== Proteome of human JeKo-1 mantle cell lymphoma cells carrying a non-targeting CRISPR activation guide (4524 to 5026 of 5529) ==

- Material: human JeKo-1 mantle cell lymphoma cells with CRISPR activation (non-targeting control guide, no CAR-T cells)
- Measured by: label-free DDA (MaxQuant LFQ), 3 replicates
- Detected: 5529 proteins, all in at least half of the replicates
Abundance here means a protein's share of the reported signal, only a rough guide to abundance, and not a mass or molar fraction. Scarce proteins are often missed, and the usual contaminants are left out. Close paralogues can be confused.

gene_name	protein_name	share (ppm)
ZNF148	Zinc finger protein 148	4.9
TBC1D1	TBC1 domain family member 1	4.9
SCO2	Protein SCO2 homolog, mitochondrial	4.9
KDSR	3-ketodihydrosphingosine reductase	4.9
TNRC6B	Trinucleotide repeat-containing gene 6B protein	4.9
CEP120	Centrosomal protein of 120 kDa	4.9
PXN	Paxillin	4.9
ESCO1	N-acetyltransferase ESCO1	4.9
MKRN2	E3 ubiquitin-protein ligase makorin-2	4.9
MAP3K20	Mitogen-activated protein kinase kinase kinase 20	4.9
HSP90AA4P	Putative heat shock protein HSP 90-alpha A4	4.9
XRN1	5'-3' exoribonuclease 1	4.9
GNG2	Guanine nucleotide-binding protein G(I)/G(S)/G(O) subunit gamma-2	4.9
TRABD	TraB domain-containing protein	4.9
EGLN1	Egl nine homolog 1	4.9
CAPN7	Calpain-7	4.9
PIP5K1A	Phosphatidylinositol 4-phosphate 5-kinase type-1 alpha	4.9
CAAP1	Caspase activity and apoptosis inhibitor 1	4.9
MLKL	Mixed lineage kinase domain-like protein	4.9
CAMSAP3	Calmodulin-regulated spectrin-associated protein 3	4.9
ING4	Inhibitor of growth protein 4	4.9
YIF1A	Protein YIF1A	4.9
VPS13A	Intermembrane lipid transfer protein VPS13A	4.9
CENPH	Centromere protein H	4.8
KCTD5	BTB/POZ domain-containing protein KCTD5	4.8
ZNF146	Zinc finger protein OZF	4.8
HACD2	Very-long-chain (3R)-3-hydroxyacyl-CoA dehydratase 2	4.8
REEP5	Receptor expression-enhancing protein 5	4.8
N4BP2	NEDD4-binding protein 2	4.8
FNBP1	Formin-binding protein 1	4.8
SELENOI	Ethanolaminephosphotransferase 1	4.8
FBXL18	F-box/LRR-repeat protein 18	4.8
ATPAF1	ATP synthase mitochondrial F1 complex assembly factor 1	4.8
HASPIN	Serine/threonine-protein kinase haspin	4.8
MEN1	Menin	4.8
SP100	Nuclear autoantigen Sp-100	4.8
CHKA	Choline kinase alpha	4.8
FAM76A	Protein FAM76A	4.8
TRIM5	Tripartite motif-containing protein 5	4.7
DNAJC3	DnaJ homolog subfamily C member 3	4.7
PGGHG	Protein-glucosylgalactosylhydroxylysine glucosidase	4.7
ACOT8	Acyl-coenzyme A thioesterase 8	4.7
APAF1	Apoptotic protease-activating factor 1	4.7
CLCC1	Chloride channel CLIC-like protein 1	4.7
LENG9	Leukocyte receptor cluster member 9	4.7
ERLEC1	Endoplasmic reticulum lectin 1	4.7
BRD9	Bromodomain-containing protein 9	4.7
ACTR6	Actin-related protein 6	4.7
PLBD2	Putative phospholipase B-like 2	4.7
KDM3A	Lysine-specific demethylase 3A	4.7
CWC25	Pre-mRNA-splicing factor CWC25 homolog	4.7
PEX3	Peroxisomal biogenesis factor 3	4.7
PAPOLG	Poly(A) polymerase gamma	4.7
SLC39A10	Zinc transporter ZIP10	4.7
MRTFA	Myocardin-related transcription factor A	4.7
GUF1	Translation factor GUF1, mitochondrial	4.7
CHMP5	Charged multivesicular body protein 5	4.7
SNTB1	Beta-1-syntrophin	4.6
CBL	E3 ubiquitin-protein ligase CBL	4.6
MIS12	Protein MIS12 homolog	4.6
SNTB2	Beta-2-syntrophin	4.6
DERL1	Derlin-1	4.6
SLC12A9	Solute carrier family 12 member 9	4.6
TTC7A	Tetratricopeptide repeat protein 7A	4.6
EIF2D	Eukaryotic translation initiation factor 2D	4.6
CENPB	Major centromere autoantigen B	4.6
BAG4	BAG family molecular chaperone regulator 4	4.6
LDB1	LIM domain-binding protein 1	4.6
WDR54	WD repeat-containing protein 54	4.6
ARHGEF6	Rho guanine nucleotide exchange factor 6	4.5
AP5Z1	AP-5 complex subunit zeta-1	4.5
PLA2G4B/JMJD7	Cytosolic phospholipase A2 beta	4.5
COX20	Cytochrome c oxidase assembly protein COX20, mitochondrial	4.5
C1orf174	UPF0688 protein C1orf174	4.5
SDHC	Succinate dehydrogenase cytochrome b560 subunit, mitochondrial	4.5
PPP3CB	Serine/threonine-protein phosphatase 2B catalytic subunit beta isoform	4.5
C3orf38	Uncharacterized protein C3orf38	4.5
RLIG1	RNA ligase 1	4.5
NAT1	Arylamine N-acetyltransferase 1	4.5
SLC16A3	Monocarboxylate transporter 4	4.5
RPP21	Ribonuclease P protein subunit p21	4.5
AP4M1	AP-4 complex subunit mu-1	4.5
CHMP2B	Charged multivesicular body protein 2b	4.5
HSF1	Heat shock factor protein 1	4.5
ZNF581	Zinc finger protein 581	4.5
ZNF195	Zinc finger protein 195	4.5
PIAS1	E3 SUMO-protein ligase PIAS1	4.5
SYPL1	Synaptophysin-like protein 1	4.5
CFL2	Cofilin-2	4.5
DAAM1	Disheveled-associated activator of morphogenesis 1	4.5
ALKBH8	tRNA (carboxymethyluridine(34)-5-O)-methyltransferase ALKBH8	4.5
CCDC69	Coiled-coil domain-containing protein 69	4.4
SRR	Serine racemase	4.4
SHC1	SHC-transforming protein 1	4.4
AFF3	AF4/FMR2 family member 3	4.4
BRMS1	Breast cancer metastasis-suppressor 1	4.4
DXO	Decapping and exoribonuclease protein	4.4
EMSY	BRCA2-interacting transcriptional repressor EMSY	4.4
DMAC2L	ATP synthase subunit s, mitochondrial	4.4
FRA10AC1	Protein FRA10AC1	4.4
CRTC3	CREB-regulated transcription coactivator 3	4.4
THEM6	Protein THEM6	4.4
BNIP2	BCL2/adenovirus E1B 19 kDa protein-interacting protein 2	4.4
ABITRAM	Protein Abitram	4.4
HINT3	Adenosine 5'-monophosphoramidase HINT3	4.4
MED9	Mediator of RNA polymerase II transcription subunit 9	4.3
SEPSECS	O-phosphoseryl-tRNA(Sec) selenium transferase	4.3
RBMXL1	RNA binding motif protein, X-linked-like-1	4.3
THADA	tRNA (32-2'-O)-methyltransferase regulator THADA	4.3
ARID1B	AT-rich interactive domain-containing protein 1B	4.3
DAGLB	Diacylglycerol lipase-beta	4.3
SLC39A7	Zinc transporter SLC39A7	4.3
MORF4L2	Mortality factor 4-like protein 2	4.3
RETSAT	All-trans-retinol 13,14-reductase	4.3
CRABP1	Cellular retinoic acid-binding protein 1	4.3
SMIM12	Small integral membrane protein 12	4.3
NAA40	N-alpha-acetyltransferase 40	4.3
AFTPH	Aftiphilin	4.3
PXK	PX domain-containing protein kinase-like protein	4.3
PHF21A	PHD finger protein 21A	4.3
MND1	Meiotic nuclear division protein 1 homolog	4.3
URI1	Unconventional prefoldin RPB5 interactor 1	4.3
VWA5A	von Willebrand factor A domain-containing protein 5A	4.3
WWP2	NEDD4-like E3 ubiquitin-protein ligase WWP2	4.3
CD9	CD9 antigen	4.3
TLK1	Serine/threonine-protein kinase tousled-like 1	4.3
ITPR3	Inositol 1,4,5-trisphosphate-gated calcium channel ITPR3	4.3
RAPGEF1	Rap guanine nucleotide exchange factor 1	4.2
MAP3K1	Mitogen-activated protein kinase kinase kinase 1	4.2
MTHFSD	Methenyltetrahydrofolate synthase domain-containing protein	4.2
NVL	Nuclear valosin-containing protein-like	4.2
SLC2A6	Solute carrier family 2, facilitated glucose transporter member 6	4.2
INTS8	Integrator complex subunit 8	4.2
KIF13B	Kinesin-like protein KIF13B	4.2
RASGRP2	RAS guanyl-releasing protein 2	4.2
SLAIN2	SLAIN motif-containing protein 2	4.2
LRIF1	Ligand-dependent nuclear receptor-interacting factor 1	4.2
VPS37A	Vacuolar protein sorting-associated protein 37A	4.2
TLE5	TLE family member 5	4.2
SLC35F2	Solute carrier family 35 member F2	4.2
IVNS1ABP	Influenza virus NS1A-binding protein	4.2
GCHFR	GTP cyclohydrolase 1 feedback regulatory protein	4.2
CHTF8	Chromosome transmission fidelity protein 8 homolog	4.2
CENPU	Centromere protein U	4.2
FBXO6	F-box only protein 6	4.2
UBL7	Ubiquitin-like protein 7	4.2
RFXAP	Regulatory factor X-associated protein	4.2
CLN6	Ceroid-lipofuscinosis neuronal protein 6	4.2
WDR7	WD repeat-containing protein 7	4.2
TRAPPC2B/TRAPPC2	Trafficking protein particle complex subunit 2B	4.2
BCS1L	Mitochondrial chaperone BCS1	4.2
GCSAM	Germinal center-associated signaling and motility protein	4.2
CC2D1B	Coiled-coil and C2 domain-containing protein 1B	4.1
LYSMD2	LysM and putative peptidoglycan-binding domain-containing protein 2	4.1
ALG11	GDP-Man:Man(3)GlcNAc(2)-PP-Dol alpha-1,2-mannosyltransferase	4.1
PPP1R13L	RelA-associated inhibitor	4.1
ITPRIP	Inositol 1,4,5-trisphosphate receptor-interacting protein	4.1
DPY19L1	Protein C-mannosyl-transferase DPY19L1	4.1
AVEN	Cell death regulator Aven	4.1
SPDL1	Protein Spindly	4.1
HDHD3	Haloacid dehalogenase-like hydrolase domain-containing protein 3	4.1
PDK3	[Pyruvate dehydrogenase (acetyl-transferring)] kinase isozyme 3, mitochondrial	4.1
TRAPPC6A	Trafficking protein particle complex subunit 6A	4.1
CTIF	CBP80/20-dependent translation initiation factor	4.1
OIP5	Protein Mis18-beta	4.1
ZEB2	Zinc finger E-box-binding homeobox 2	4.1
PFN2	Profilin-2	4.1
JADE1	Protein Jade-1	4.1
LIN54	Protein lin-54 homolog	4.1
RNPC3	RNA-binding region-containing protein 3	4.1
PKIG	cAMP-dependent protein kinase inhibitor gamma	4.1
NTHL1	Endonuclease III-like protein 1	4.1
HLA-DPA1	HLA class II histocompatibility antigen, DP alpha 1 chain	4
POP5	Ribonuclease P/MRP protein subunit POP5	4
METTL5	rRNA N(6)-adenosine-methyltransferase METTL5	4
BAIAP2	BAR/IMD domain-containing adapter protein 2	4
GATB	Glutamyl-tRNA(Gln) amidotransferase subunit B, mitochondrial	4
MAP3K7	Mitogen-activated protein kinase kinase kinase 7	4
TAF6L	TAF6-like RNA polymerase II p300/CBP-associated factor-associated factor 65 kDa subunit 6L	4
FBXO9	F-box only protein 9	4
ECD	Protein ecdysoneless homolog	4
THEM4	Acyl-coenzyme A thioesterase THEM4	4
QSOX2	Sulfhydryl oxidase 2	4
HYCC1	Hyccin	4
FASTKD1	FAST kinase domain-containing protein 1, mitochondrial	4
BRD1	Bromodomain-containing protein 1	4
MOB3A	MOB kinase activator 3A	4
EPB41L5	Band 4.1-like protein 5	4
KNL1	Outer kinetochore KNL1 complex subunit KNL1	4
WDR73	Integrator complex assembly factor WDR73	4
PDSS1	All trans-polyprenyl-diphosphate synthase PDSS1	4
HIF1AN	Hypoxia-inducible factor 1-alpha inhibitor	4
MTRES1	Mitochondrial transcription rescue factor 1	4
ATG16L1	Autophagy-related protein 16-1	4
TMED1	Transmembrane emp24 domain-containing protein 1	4
NAF1	H/ACA ribonucleoprotein complex non-core subunit NAF1	3.9
UQCC6	Ubiquinol-cytochrome c reductase complex assembly factor 6	3.9
ABHD16A	Phosphatidylserine lipase ABHD16A	3.9
FMR1	Fragile X messenger ribonucleoprotein 1	3.9
RAF1	RAF proto-oncogene serine/threonine-protein kinase	3.9
FBXO45	F-box/SPRY domain-containing protein 1	3.9
OGFOD2	2-oxoglutarate and iron-dependent oxygenase domain-containing protein 2	3.9
ZNF460	Zinc finger protein 460	3.9
RPP14	Ribonuclease P protein subunit p14	3.9
ZNF217	Zinc finger protein 217	3.9
ERI3	ERI1 exoribonuclease 3	3.9
TEX30	Testis-expressed protein 30	3.9
HMG20B	SWI/SNF-related matrix-associated actin-dependent regulator of chromatin subfamily E member 1-related	3.9
NENF	Neudesin	3.9
RIOK3	Serine/threonine-protein kinase RIO3	3.9
IFRD1	Interferon-related developmental regulator 1	3.9
ANKRD16	Ankyrin repeat domain-containing protein 16	3.9
MPP1	55 kDa erythrocyte membrane protein	3.9
AGPAT3	1-acyl-sn-glycerol-3-phosphate acyltransferase gamma	3.8
FCHSD1	F-BAR and double SH3 domains protein 1	3.8
F8A1	40-kDa huntingtin-associated protein	3.8
CDK8	Cyclin-dependent kinase 8	3.8
HMGN5	High mobility group nucleosome-binding domain-containing protein 5	3.8
CLIP2	CAP-Gly domain-containing linker protein 2	3.8
THNSL1	Threonine synthase-like 1	3.8
NDUFB8	NADH dehydrogenase [ubiquinone] 1 beta subcomplex subunit 8, mitochondrial	3.8
MICU1	Calcium uptake protein 1, mitochondrial	3.8
THEMIS2	Protein THEMIS2	3.8
DDX28	Probable ATP-dependent RNA helicase DDX28	3.8
CASK	Peripheral plasma membrane protein CASK	3.8
GALNT1	Polypeptide N-acetylgalactosaminyltransferase 1	3.8
RBM20	RNA-binding protein 20	3.8
TANK	TRAF family member-associated NF-kappa-B activator	3.8
CPNE2	Copine-2	3.8
SHKBP1	SH3KBP1-binding protein 1	3.8
SPPL2A	Signal peptide peptidase-like 2A	3.8
AP4E1	AP-4 complex subunit epsilon-1	3.8
RCC1L	RCC1-like G exchanging factor-like protein	3.8
KLHL7	Kelch-like protein 7	3.8
MADD	MAP kinase-activating death domain protein	3.8
PRAF2	PRA1 family protein 2	3.8
KDM6A	Lysine-specific demethylase 6A	3.8
CYLD	Ubiquitin carboxyl-terminal hydrolase CYLD	3.7
C5orf22	UPF0489 protein C5orf22	3.7
RASA2	Ras GTPase-activating protein 2	3.7
MED27	Mediator of RNA polymerase II transcription subunit 27	3.7
FBXL15	F-box/LRR-repeat protein 15	3.7
CENPP	Centromere protein P	3.7
ETV6	Transcription factor ETV6	3.7
ZNF414	Zinc finger protein 414	3.7
PNPLA8	Calcium-independent phospholipase A2-gamma	3.7
STUB1	E3 ubiquitin-protein ligase CHIP	3.7
CEP55	Centrosomal protein of 55 kDa	3.7
DENND4A	C-myc promoter-binding protein	3.7
MXRA7	Matrix-remodeling-associated protein 7	3.7
NR2C2AP	Nuclear receptor 2C2-associated protein	3.7
NAA16	N-alpha-acetyltransferase 16, NatA auxiliary subunit	3.7
PSMC3IP	Homologous-pairing protein 2 homolog	3.7
C15orf40	UPF0235 protein C15orf40	3.7
NUCB2	Nucleobindin-2	3.7
AGPAT5	1-acyl-sn-glycerol-3-phosphate acyltransferase epsilon	3.7
NPC1	NPC intracellular cholesterol transporter 1	3.6
PCNT	Pericentrin	3.6
DCAKD	Dephospho-CoA kinase domain-containing protein	3.6
GPR89A/GPR89B	Golgi pH regulator A	3.6
IRF2	Interferon regulatory factor 2	3.6
TNIP1	TNFAIP3-interacting protein 1	3.6
ASDURF	ASNSD1 upstream open reading frame protein	3.6
LPP	Lipoma-preferred partner	3.6
TCP11L1	T-complex protein 11-like protein 1	3.6
MALSU1	Mitochondrial assembly of ribosomal large subunit protein 1	3.6
ATP11B	Phospholipid-transporting ATPase IF	3.6
H1-6	Histone H1t	3.6
UBE2E2/UBE2E3	Ubiquitin-conjugating enzyme E2 E2	3.6
ATG101	Autophagy-related protein 101	3.6
NUDT11/NUDT10	Diphosphoinositol polyphosphate phosphohydrolase 3-beta	3.6
SECISBP2	Selenocysteine insertion sequence-binding protein 2	3.6
ERAL1	GTPase Era, mitochondrial	3.6
ACBD7	Acyl-CoA-binding domain-containing protein 7	3.6
TXNL4B	Thioredoxin-like protein 4B	3.5
HPS5	BLOC-2 complex member HPS5	3.5
ZCCHC9	Zinc finger CCHC domain-containing protein 9	3.5
SCARB1	Scavenger receptor class B member 1	3.5
OGFOD3	2-oxoglutarate and iron-dependent oxygenase domain-containing protein 3	3.5
EPB41L2	Band 4.1-like protein 2	3.5
QRSL1	Glutamyl-tRNA(Gln) amidotransferase subunit A, mitochondrial	3.5
UBAP1	Ubiquitin-associated protein 1	3.5
PTDSS1	Phosphatidylserine synthase 1	3.5
NUFIP1	FMR1-interacting protein NUFIP1	3.5
WRAP53	Telomerase Cajal body protein 1	3.5
RBMX2	RNA-binding motif protein, X-linked 2	3.5
KIF16B	Kinesin-like protein KIF16B	3.5
RAD54L2	Helicase ARIP4	3.5
MAN2A1	Alpha-mannosidase 2	3.5
MCUR1	Mitochondrial calcium uniporter regulator 1	3.4
CMPK2	UMP-CMP kinase 2, mitochondrial	3.4
PNISR	Arginine/serine-rich protein PNISR	3.4
WASHC3	WASH complex subunit 3	3.4
MGAT2	Alpha-1,6-mannosyl-glycoprotein 2-beta-N-acetylglucosaminyltransferase	3.4
ADAP1	Arf-GAP with dual PH domain-containing protein 1	3.4
DHRS11	Dehydrogenase/reductase SDR family member 11	3.4
ATF2	Cyclic AMP-dependent transcription factor ATF-2	3.4
MT-ND2	NADH-ubiquinone oxidoreductase chain 2	3.4
PEX11B	Peroxisomal membrane protein 11B	3.4
EMC3	ER membrane protein complex subunit 3	3.4
LHPP	Phospholysine phosphohistidine inorganic pyrophosphate phosphatase	3.4
PHRF1	PHD and RING finger domain-containing protein 1	3.4
MRPS21	Small ribosomal subunit protein bS21m	3.4
SIGMAR1	Sigma non-opioid intracellular receptor 1	3.4
ACAD8	Isobutyryl-CoA dehydrogenase, mitochondrial	3.4
GTPBP2	GTP-binding protein 2	3.4
LRRC8A	Volume-regulated anion channel subunit LRRC8A	3.4
TEX264	Testis-expressed protein 264	3.4
BUD13	BUD13 homolog	3.4
AKNA	Microtubule organization protein AKNA	3.4
TTC17	Tetratricopeptide repeat protein 17	3.4
UXT	Protein UXT	3.4
TRADD	Tumor necrosis factor receptor type 1-associated DEATH domain protein	3.4
SPAG5	Sperm-associated antigen 5	3.4
CCNDBP1	Cyclin-D1-binding protein 1	3.4
CARNMT1	Carnosine N-methyltransferase	3.3
SCAMP4	Secretory carrier-associated membrane protein 4	3.3
ABRAXAS1	BRCA1-A complex subunit Abraxas 1	3.3
YPEL5	Protein yippee-like 5	3.3
SUV39H2	Histone-lysine N-methyltransferase SUV39H2	3.3
TSEN15	tRNA-splicing endonuclease subunit Sen15	3.3
CCDC88B	Coiled-coil domain-containing protein 88B	3.3
NIPSNAP3A	Protein NipSnap homolog 3A	3.3
SPG11	Spatacsin	3.3
VWA8	von Willebrand factor A domain-containing protein 8	3.3
CASTOR2	Cytosolic arginine sensor for mTORC1 subunit 2	3.3
UBAC1	Ubiquitin-associated domain-containing protein 1	3.3
EFR3A	Protein EFR3 homolog A	3.3
LRCH1	Leucine-rich repeat and calponin homology domain-containing protein 1	3.3
ICMT	Protein-S-isoprenylcysteine O-methyltransferase	3.3
RTCA	RNA 3'-terminal phosphate cyclase	3.3
NCSTN	Nicastrin	3.3
HS2ST1	Heparan sulfate 2-O-sulfotransferase 1	3.3
C4A	Complement C4-A	3.3
USF1	Upstream stimulatory factor 1	3.2
RHOF	Rho-related GTP-binding protein RhoF	3.2
RIPK1	Receptor-interacting serine/threonine-protein kinase 1	3.2
PPP3CC	Serine/threonine-protein phosphatase 2B catalytic subunit gamma isoform	3.2
XXYLT1	Xyloside xylosyltransferase 1	3.2
WDR62	WD repeat-containing protein 62	3.2
TRMT10A	tRNA methyltransferase 10 homolog A	3.2
FBXO3	F-box only protein 3	3.2
ADAT3	Probable inactive tRNA-specific adenosine deaminase-like protein 3	3.2
DMAC2	Distal membrane-arm assembly complex protein 2	3.2
SSBP2/SSBP3	Single-stranded DNA-binding protein 2	3.2
SNX9	Sorting nexin-9	3.2
C1orf52	UPF0690 protein C1orf52	3.2
MYC	Myc proto-oncogene protein	3.2
GOLPH3L	Golgi phosphoprotein 3-like	3.2
GNPDA2	Glucosamine-6-phosphate deaminase 2	3.2
IPO13	Importin-13	3.1
HLCS	Biotin--protein ligase	3.1
LRRFIP2	Leucine-rich repeat flightless-interacting protein 2	3.1
GNPNAT1	Glucosamine 6-phosphate N-acetyltransferase	3.1
TBC1D22A	TBC1 domain family member 22A	3.1
CEP350	Centrosome-associated protein 350	3.1
ADGRE5	Adhesion G protein-coupled receptor E5	3.1
CCDC167	Coiled-coil domain-containing protein 167	3.1
ABHD17B	Alpha/beta hydrolase domain-containing protein 17B	3.1
KCTD12	BTB/POZ domain-containing protein KCTD12	3.1
GLMN	Glomulin	3.1
KAT5	Histone acetyltransferase KAT5	3.1
MKLN1	Muskelin	3.1
RMND1	Required for meiotic nuclear division protein 1 homolog	3.1
ANKRD49	Ankyrin repeat domain-containing protein 49	3.1
IFIT2	Interferon-induced protein with tetratricopeptide repeats 2	3.1
N4BP1	NEDD4-binding protein 1	3.1
SYNE3	Nesprin-3	3.1
GTF3A	Transcription factor IIIA	3.1
WDR83	WD repeat domain-containing protein 83	3.1
SLC27A2	Long-chain fatty acid transport protein 2	3.1
UNG	Uracil-DNA glycosylase	3.1
KMT2D	Histone-lysine N-methyltransferase 2D	3.1
SOS1	Son of sevenless homolog 1	3
RHOC	Rho-related GTP-binding protein RhoC	3
ADAM17	Disintegrin and metalloproteinase domain-containing protein 17	3
SLC39A11	Zinc transporter ZIP11	3
ZNF593	Zinc finger protein 593	3
IP6K1	Inositol hexakisphosphate kinase 1	3
NMRAL1	NmrA-like family domain-containing protein 1	3
EMC4	ER membrane protein complex subunit 4	3
MAD2L1BP	MAD2L1-binding protein	3
KIF1B	Kinesin-like protein KIF1B	3
GHDC	GH3 domain-containing protein	3
ERN1	Serine/threonine-protein kinase/endoribonuclease IRE1	3
TARS3	Threonine--tRNA ligase 2, cytoplasmic	3
CMTR2	Cap-specific mRNA (nucleoside-2'-O-)-methyltransferase 2	3
MT-ND4	NADH-ubiquinone oxidoreductase chain 4	3
CCDC85C	Coiled-coil domain-containing protein 85C	3
NSRP1	Nuclear speckle splicing regulatory protein 1	3
KIF3A	Kinesin-like protein KIF3A	3
ATF7IP	Activating transcription factor 7-interacting protein 1	3
SRSF8	Serine/arginine-rich splicing factor 8	3
KANSL3	KAT8 regulatory NSL complex subunit 3	3
MED4	Mediator of RNA polymerase II transcription subunit 4	3
EXOC6B	Exocyst complex component 6B	3
NAXD	ATP-dependent (S)-NAD(P)H-hydrate dehydratase	2.9
XAF1	XIAP-associated factor 1	2.9
FOXP4	Forkhead box protein P4	2.9
ABCD1	ATP-binding cassette sub-family D member 1	2.9
TCF12	Transcription factor 12	2.9
RCOR3	REST corepressor 3	2.9
ZFP36L2/ZFP36L1	mRNA decay activator protein ZFP36L2	2.9
TSC2	Tuberin	2.9
MYO1D	Unconventional myosin-Id	2.9
HID1	Protein HID1	2.9
SYNGR1	Synaptogyrin-1	2.9
ACTN4		2.9
ELL3	Elongation factor for RNA polymerase II 3	2.9
ZNF121	Zinc finger protein 121	2.9
PNPLA6	Patatin-like phospholipase domain-containing protein 6	2.9
YIPF4	Protein YIPF4	2.9
LMAN2L	VIP36-like protein	2.9
DHX58	ATP-dependent RNA helicase DHX58	2.9
VEZF1	Vascular endothelial zinc finger 1	2.9
SHCBP1	SHC SH2 domain-binding protein 1	2.9
NDE1	Nuclear distribution protein nudE homolog 1	2.9
BCL2	Apoptosis regulator Bcl-2	2.9
PFKFB3	6-phosphofructo-2-kinase/fructose-2,6-bisphosphatase 3	2.9
LLGL1	Lethal(2) giant larvae protein homolog 1	2.9
MAP4K5	Mitogen-activated protein kinase kinase kinase kinase 5	2.9
PIP4P1	Type 1 phosphatidylinositol 4,5-bisphosphate 4-phosphatase	2.9
NEDD4L	E3 ubiquitin-protein ligase NEDD4-like	2.8
MINK1	Misshapen-like kinase 1	2.8
SGF29	SAGA-associated factor 29	2.8
KDM5A	Lysine-specific demethylase 5A	2.8
CNNM3	Metal transporter CNNM3	2.8
SKA3	Spindle and kinetochore-associated protein 3	2.8
HPS3	BLOC-2 complex member HPS3	2.8
NIBAN1	Protein Niban 1	2.8
ARNT	Aryl hydrocarbon receptor nuclear translocator	2.8
ELOVL5	Very long chain fatty acid elongase 5	2.8
LPCAT3	Lysophospholipid acyltransferase 5	2.8
CLPTM1L	Lipid scramblase CLPTM1L	2.8
CYB5R4	Cytochrome b5 reductase 4	2.8
TTPAL	Alpha-tocopherol transfer protein-like	2.8
TAX1BP3	Tax1-binding protein 3	2.8
BARGIN	Bargin	2.8
CCDC90B	Coiled-coil domain-containing protein 90B, mitochondrial	2.8
DENND1A	DENN domain-containing protein 1A	2.8
ZDHHC17	Palmitoyltransferase ZDHHC17	2.8
HLA-DQA1	HLA class II histocompatibility antigen, DQ alpha 1 chain	2.8
CAMKK2	Calcium/calmodulin-dependent protein kinase kinase 2	2.8
PRDM15	PR domain zinc finger protein 15	2.7
SMPD3	Sphingomyelin phosphodiesterase 3	2.7
USE1	Vesicle transport protein USE1	2.7
RNF14	E3 ubiquitin-protein ligase RNF14	2.7
BCKDK	Branched-chain alpha-ketoacid dehydrogenase kinase	2.7
MALT1	Mucosa-associated lymphoid tissue lymphoma translocation protein 1	2.7
MRGBP	MRG/MORF4L-binding protein	2.7
ZNRF2	E3 ubiquitin-protein ligase ZNRF2	2.7
SNX29	Sorting nexin-29	2.7
CRIPT	Cysteine-rich PDZ-binding protein	2.7
TRMT13	tRNA:m(4)X modification enzyme TRM13 homolog	2.7
RAB2B	Ras-related protein Rab-2B	2.7
NT5DC2	5'-nucleotidase domain-containing protein 2	2.7
CHURC1-FNTB	Protein farnesyltransferase subunit beta	2.7
BACH2	Transcription regulator protein BACH2	2.7
SLC38A9	Neutral amino acid transporter 9	2.7
VKORC1L1	vitamin-K-epoxide reductase (warfarin-sensitive)	2.7
UBIAD1	UbiA prenyltransferase domain-containing protein 1	2.7
DPH6	Diphthine--ammonia ligase	2.7
ALG8	Dolichyl pyrophosphate Glc1Man9GlcNAc2 alpha-1,3-glucosyltransferase	2.7
PAXIP1	PAX-interacting protein 1	2.7
GLCCI1	Glucocorticoid-induced transcript 1 protein	2.7
ALKBH2	DNA oxidative demethylase ALKBH2	2.7
NEMP1	Nuclear envelope integral membrane protein 1	2.7
TMEM63A	Mechanosensitive cation channel TMEM63A	2.7
PDP2	[Pyruvate dehydrogenase [acetyl-transferring]]-phosphatase 2, mitochondrial	2.7
KIF23	Kinesin-like protein KIF23	2.6
NUDT6	Nucleoside diphosphate-linked moiety X motif 6	2.6
SEPTIN11	Septin-11	2.6
COL9A3	Collagen alpha-3(IX) chain	2.6
TEP1	Telomerase protein component 1	2.6
TMED5	Transmembrane emp24 domain-containing protein 5	2.6
TGFB1	Transforming growth factor beta-1 proprotein	2.6
BAP1	Ubiquitin carboxyl-terminal hydrolase BAP1	2.6
ZNF185	Zinc finger protein 185	2.6
TRPM7	Transient receptor potential cation channel subfamily M member 7	2.6
SAP30L	Histone deacetylase complex subunit SAP30L	2.6
BAD	Bcl2-associated agonist of cell death	2.6
RBMS1	RNA-binding motif, single-stranded-interacting protein 1	2.6
SLC7A6OS	Probable RNA polymerase II nuclear localization protein SLC7A6OS	2.6
SKA1	SKA complex subunit 1	2.6
SLC30A9	Proton-coupled zinc antiporter SLC30A9, mitochondrial	2.6
C8orf82	UPF0598 protein C8orf82	2.6
ZNFX1	NFX1-type zinc finger-containing protein 1	2.6
PEX5	Peroxisomal targeting signal 1 receptor	2.6
CCNB2	G2/mitotic-specific cyclin-B2	2.6
DNAJB2	DnaJ homolog subfamily B member 2	2.6
CENPK	Centromere protein K	2.6
DHDDS	Dehydrodolichyl diphosphate synthase complex subunit DHDDS	2.6
PLOD3	Multifunctional procollagen lysine hydroxylase and glycosyltransferase LH3	2.5
ARHGAP19	Rho GTPase-activating protein 19	2.5
KIAA2013	Uncharacterized protein KIAA2013	2.5
GBP5	Guanylate-binding protein 5	2.5
SUN2	SUN domain-containing protein 2	2.5
P3H1	Prolyl 3-hydroxylase 1	2.5
ASXL2	Putative Polycomb group protein ASXL2	2.5
RUNX3	Runt-related transcription factor 3	2.5
C3	Complement C3	2.5
MED19	Mediator of RNA polymerase II transcription subunit 19	2.5
SRXN1	Sulfiredoxin-1	2.5